YNR066C (Uncharacterized membrane glycoprotein YNR066C), Saccharomyces cerevisiae

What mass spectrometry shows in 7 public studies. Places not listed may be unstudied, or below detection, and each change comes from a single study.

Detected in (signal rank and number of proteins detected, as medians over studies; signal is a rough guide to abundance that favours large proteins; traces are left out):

* cultured cells | #2100 of 3600 (4 studies, 1000 to 2600)

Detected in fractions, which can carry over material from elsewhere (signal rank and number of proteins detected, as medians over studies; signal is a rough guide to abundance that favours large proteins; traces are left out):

* cultured cells, 24,000 g pellet | #790 of 3400 (1 study)
* cultured cells, 12,000 g pellet | #900 of 3600 (1 study)

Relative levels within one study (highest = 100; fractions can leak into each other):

* fractions of cultured cells: 24,000 g pellet 100, 12,000 g pellet 92, 6,000 g pellet 38, 78,000 g pellet 28, down to 3,000 g pellet 15

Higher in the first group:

* tunicamycin (4 h) vs untreated, in wild-type Saccharomyces cerevisiae cells grown in SCD medium: quantified only in WT tunicamycin 4 h (n=4)
* rpn4 deletion vs wild type, both untreated, in wild-type Saccharomyces cerevisiae cells grown in SCD medium: quantified only in rpn4 untreated (n=4)
* tunicamycin (4 h) vs untreated, in rpn4 deletion cells, in wild-type Saccharomyces cerevisiae cells grown in SCD medium: 10× (n=4)
* 2 ug/ml tunicamycin (3 h) vs untreated, in whole-cell homogenate of Saccharomyces cerevisiae (strain SSY122) cells grown in SCD medium: 8.3× (n=3)

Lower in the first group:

* Zeocin vs untreated, in wild-type cells, in whole-cell extract of alpha-factor G1-arrested Saccharomyces cerevisiae cells: 1.5× (n=3)
* Zeocin vs untreated, in arp8 deletion cells, in whole-cell extract of alpha-factor G1-arrested Saccharomyces cerevisiae cells: 1.5× (n=3)
* prior heat shock vs no heat shock, 1 h glucose starvation with antimycin A, in haploid Saccharomyces cerevisiae cells grown in SCD medium: 1.7× (n=4)